Whole-cell proteome of human MCF-7 breast cancer cells after 24 h of FGF4 compared with untreated cells (1 to 170 of 510)

FGF4 is a paracrine fibroblast growth factor that activates several FGF receptors, especially the mesenchymal 'c' splice forms of FGFR1 to FGFR3. Like other FGFs it triggers RAS–ERK and PI3K signalling. Luminal, oestrogen-receptor-positive MCF-7 breast cancer cells were stimulated with FGF4 for 24 hours and compared with unstimulated cells collected at the same time.

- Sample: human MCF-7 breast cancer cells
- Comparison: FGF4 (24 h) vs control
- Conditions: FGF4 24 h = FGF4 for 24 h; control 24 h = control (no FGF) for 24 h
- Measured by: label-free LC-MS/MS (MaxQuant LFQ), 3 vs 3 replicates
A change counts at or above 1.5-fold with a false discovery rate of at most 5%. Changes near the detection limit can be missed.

Of 4224 proteins compared, 366 were higher and 144 lower in “FGF4 24 h” than in “control 24 h”.

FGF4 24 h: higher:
Gene	Factor	q
VGF	3200×	4e-06
BAIAP2L1	76×	3e-05
AGR2	28×	0.0005
CLU	13×	1e-06
LDLR	11×	0.002
TPM1	9.7×	1e-05
SDCBP	8.8×	2e-06
SLC4A7	7.9×	0.0009
CDKN1A	7.2×	2e-06
SEC24D	7×	6e-05
ZYX	6.9×	1e-07
LMCD1	6.2×	0.0003
PALLD	6.2×	3e-07
TMF1	6.2×	2e-05
GDF15	5.9×	0.008
ARHGDIB	5.6×	1e-05
MAP1LC3B2/MAP1LC3B/MAP1LC3A	5.5×	0.0001
TUBB3	5.3×	3e-06
HLA-A	5.2×	0.0002
IFRD1	5×	0.0001
S100A14	4.8×	1e-05
ITGAV	4.7×	8e-07
KCTD5	4.1×	8e-05
PXN	3.7×	1e-06
MISP	3.7×	5e-05
CALB2	3.5×	0.005
SRXN1	3.5×	1e-05
BCL10	3.4×	5e-05
FHOD1	3.3×	9e-06
PELO	3.3×	0.0001
THBS1	3.3×	3e-06
ITGA2	3.2×	2e-06
FLNA	3.2×	8e-07
CROT	3.1×	0.0005
LCP1	3.1×	2e-06
CMIP	3.1×	1e-05
SLC38A2	3.1×	9e-05
HK2	3×	0.0002
CASK	3×	0.0001
ITGB6	3×	0.03
GSN	2.9×	3e-05
ATP1B1	2.7×	1e-05
INPP4B	2.7×	2e-06
S100A4	2.7×	6e-05
HOMER1	2.7×	0.003
USP11	2.7×	0.001
MEA1	2.7×	0.002
HMGCS1	2.7×	3e-05
TRIM16	2.6×	0.0002
APPBP2	2.6×	0.0004
GLS	2.6×	4e-05
AKAP13	2.6×	0.001
ARMCX3	2.6×	0.0002
LXN	2.6×	4e-06
ANXA2/ANXA2P2	2.6×	2e-06
MYO1B	2.5×	7e-05
S100A16	2.5×	2e-06

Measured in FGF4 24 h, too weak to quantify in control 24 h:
Gene	Replicates detected
SEC61B	3/3
S100A2	3/3
AREG	3/3
TUBA4A	3/3
JUNB	3/3
MGP	3/3
MMP10	3/3
GAL	3/3
TNFAIP8	3/3
RBMS1	3/3
CD63	3/3
SERPINE1	3/3
SERPINB8	3/3
CCDC32	3/3
TIMP1	3/3
CHMP4C	3/3
ERRFI1	3/3
SERPINB5	3/3
PJA2	3/3
SYP	3/3
PHLDA2	3/3
THADA	3/3
PADI3	3/3
LAMB3	3/3
LAMC2	3/3
SDCBP2	3/3
SNF8	3/3
PLEK2	3/3
NAA30	3/3
MGAT2	3/3
MMP1	3/3
SNAP25	3/3
COMMD6	3/3
BCAR3	3/3
STAMBPL1	3/3
LMO7	3/3
CAPN2	3/3
IGSF1	3/3
MAGED1	3/3
MAP1B	3/3
SESN2	3/3
ZFP36L1	3/3
SLAIN2	3/3
CPE	3/3
ARL5B	3/3
CDKN2B/CDKN2A	3/3
NFKBIB	3/3
AP3B2	3/3
UXS1	3/3
JUN	3/3
PROCR	3/3
SEPTIN10	3/3
KIAA0513	3/3
SEC14L1	3/3
MMP13	3/3
ZFAND5	3/3
EPHA2	3/3

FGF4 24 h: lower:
Gene	Factor	q
FREM2	15×	0.0004
RRM2	5.6×	0.0002
PCLAF	5.5×	5e-05
PDCD4	5.1×	3e-07
IGFBP5	4.5×	5e-05
TK1	3.2×	0.0004
TRIM24	2.9×	0.001
TPX2	2.9×	0.0002
ZC3HAV1	2.8×	0.0005
CNBP	2.7×	0.005
IGSF3	2.6×	0.0002
PREX1	2.6×	2e-05
GFRA1	2.5×	1e-05
SPC25	2.4×	0.001
NDC80	2.4×	0.0008
UHRF1	2.3×	0.005
H1-10	2.3×	0.0002
CHAMP1	2.3×	0.0004
FAM184B	2.3×	0.04
HELLS	2.3×	0.0004
UNG	2.2×	0.003
TCEA3	2.2×	0.0008
PTPRF	2.2×	1e-05
RNASEH2A	2.2×	0.001
TRIM28	2.2×	0.001
BCAM	2.1×	2e-05
CHGA	2.1×	0.003
KIF23	2.1×	5e-05
CDC45	2.1×	0.01
CHD3	2.1×	0.001
DHFR	2.1×	3e-05
KIF11	2.1×	0.0002
YY1	2.1×	0.0005
ARID2	2×	0.0004
TCEAL4	2×	0.0001
TOP2A	2×	0.0002
RACGAP1	2×	0.0002
TFAP2C	2×	0.0002
POGZ	2×	0.003
PRORP	1.9×	0.004
POF1B	1.9×	0.004
ELAPOR1	1.9×	0.0002
ACBD7	1.9×	0.003
CAMSAP3	1.9×	0.0007
GATA3	1.9×	0.02
CA12	1.9×	0.002
SDC4	1.9×	0.0004
STMN1	1.9×	7e-06
UBR7	1.9×	0.0002
SPC24	1.9×	0.004
NPNT	1.9×	0.002
NCAM2	1.9×	0.0008
LIG1	1.9×	0.0005
NHERF1	1.8×	4e-05
KDM3B	1.8×	0.01
TMBIM6	1.8×	0.003

The induced proteins include ERK-responsive genes such as VGF, JunB, amphiregulin, PAI-1, stromelysin-2 (MMP10), EPHA2, GDF15 and p21. Adhesion and actin regulators (paxillin, zyxin, palladin, tropomyosin-1, integrin alpha-V) also rise. Replication and kinetochore proteins (RRM2, TK1, PCLAF, CDC45, NDC80, SPC25) fall, and so do the luminal regulators GATA3 and TRIM24, pointing to reduced proliferation and some loss of luminal identity.